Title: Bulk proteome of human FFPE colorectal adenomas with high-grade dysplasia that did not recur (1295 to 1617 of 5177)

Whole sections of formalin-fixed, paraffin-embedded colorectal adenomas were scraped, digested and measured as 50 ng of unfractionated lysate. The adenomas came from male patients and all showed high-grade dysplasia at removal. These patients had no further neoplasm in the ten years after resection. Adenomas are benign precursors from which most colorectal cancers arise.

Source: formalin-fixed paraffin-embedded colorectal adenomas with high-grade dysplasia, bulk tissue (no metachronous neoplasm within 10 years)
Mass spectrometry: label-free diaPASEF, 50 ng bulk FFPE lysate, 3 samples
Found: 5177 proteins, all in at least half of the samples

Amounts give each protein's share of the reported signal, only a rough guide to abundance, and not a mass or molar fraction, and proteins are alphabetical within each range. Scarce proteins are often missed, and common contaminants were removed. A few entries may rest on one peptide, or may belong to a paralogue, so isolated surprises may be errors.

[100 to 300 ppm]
ABCF1; ABHD14A-ACY1; ABHD14B; ABLIM1; ACAD9; ACADSB; ACBD3; ACLY; ACOT7; ACOT9; ADAM10; ADAR; ADD1; AFDN.
AGA; AGFG1; AGMAT; AKR1B1; ALDOC; AMBP; ANKS4B; ANP32B; APCS; APOA2; APOBR; ARF6; ARGLU1; ARHGEF16.
ARID1A; ARL1; ARL6IP5; ARL8B; ARMC1; ARPC1A; ATP6V1A; ATR; AUH; C2CD4A; CARM1; CAVIN3; CCAR1; CCDC124.
CCDC6; CCL24; CD2AP; CD99; CHMP2B; CIAPIN1; CIRBP; CLINT1; CMAS; COA3; COL4A1; CPPED1; CPSF7; CRYL1.
CST3; CSTF2; CTBP1; CTBP2; DCTPP1; DDX6; DHCR7; DMBT1; DNAJB1; DNAJB11; DPEP1; DPM3; EGFR; EHD2.
EIF1; EIF2S3; EIF3L; EIF4B; EIF4E; ENG; ENO2; EPHX2; ETFDH; FBP1; FDX1; FKBP1A; FSCN1; FUBP3.
FXYD3; G6PD; GCA; GCDH; GGH; GHITM; GLRX3; GMFB; GMPPB; GNAS; GNL1; GPS1; GPX1; GRSF1.
GTPBP4; Tumor protein D52 (H0YC42); HCFC1; HDGFL2; HK2; HNMT; HSD17B8; HSPA4; HSPBP1; IARS2; IK; IMPDH2; IPO4; IRF2BP2.
ITGA2; KPNA3; KPNA4; LAMTOR4; LIMCH1; LMO7; LNPEP; LONP1; LRP1; LSM4; LSR; LTA4H; LXN; LYPLAL1.
MACROH2A2; MCM7; ME2; MFAP1; MKLN1; MRPL12; MRPL21; MRPL9; MRPS23; MRPS24; MRPS27; MRPS34; MRPS7; MTA2.
MUC1; MYADM; MYO9A; NAPA; NAT10; NDUFA10; NDUFB10; NDUFV2; NEDD8-MDP1; NHLRC2; NIT2; NNT; NOMO1; NOP58.
NUDC; NUDT4; NUP107; NUP205; OLA1; OSBP; PAIP1; PAK1; PAK2; PCCA; PDCD6; PDHX; PEF1; PGM2L1.
PGM3; PHGDH; PICALM; PIK3CG; PIKFYVE; PLOD3; POC1B-GALNT4; PPP1CA; PPP2R2A; PPP4C; PREB; PRPF8; PSAP; PSIP1.
PSMA3; PSMC5; PSMD1; PSMD12; PSMD8; PTGES2; PUS1; QSOX1; RAB18; RAB2B; RAB3GAP1; RAB6A; RANGAP1; RAP1B.
RAVER1; RBM12; RBM8A; RHOG; RHOT2; RLIG1; RNASE2; RPS27; RRAS; RRP12; S100A13; S100A9; SART3; SCRIB.
SDC1; SEC16A; SEC23A; SEC23B; SEC24C; SEPTIN2; SF3A2; SH3GLB1; SKP1; SLC25A12; SLC25A13; SMARCA5; SMARCC2; SMARCD2.
SNX2; SPATA16; SPTB; SRM; SSRP1; STX7; SULT1A3; SUN2; TAPBP; TARDBP; TARS2; TBC1D30; TBCB; TCEA1.
TEX264; TMED4; TMEM205; TMEM33; TMEM67; TNKS1BP1; TNN; TOMM5; TRIR; TSG101; TTC38; TUBG1; UBE2M; UBQLN1.
UFC1; UFL1; UGGT1; USO1; USP14; USP7; VAMP3; VAMP8; VPS36; WASF2; WDR3; WDR77; YARS1; ZC3HAV1.
ZNF207; ZRANB2.

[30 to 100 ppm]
AHCYL2; AK4; AP2A1; ASH1L; BAX; BCAS2; BOLA2; CASK; CC2D1B; CDX1; COASY; COQ8A.
CPOX; CRYBG1; CSNK2A2; EDC4; EHHADH; FOXK1; GAK; GNAQ; GORASP2; GTF2I; HDAC1; HUWE1.
IPO7; LIN7C; MGLL; MRPL20; MRPL53; MYO15B; MYO1B; NCSTN; NDUFS4; NID1; PBDC1; PMPCA.
POLR1C; PSMC6; PSMD3; PTPN11; RAB27A; RAP2A; RBM4; RUSF1; SCO2; SCP2; SPINT1; SYNJ1.
TCERG1; TECR; TMEM97; TPT1; TRIM25; UAP1L1; ZBTB48.